# BPL/LPL catalytic domain-containing protein (HLCS) in Gallus gallus

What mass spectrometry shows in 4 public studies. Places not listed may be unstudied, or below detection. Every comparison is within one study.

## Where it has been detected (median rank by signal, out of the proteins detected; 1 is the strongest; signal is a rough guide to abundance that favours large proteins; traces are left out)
• bursa of Fabricius (Gallus gallus with Reticuloendotheliosis virus) | rank 2300 of 5600 (1 study)
• liver | rank 2600 of 5300 (1 study)
• midbrain | rank 3200 of 5800 (1 study)
• chondrogenic micromass culture | rank 3600 of 5900 (1 study)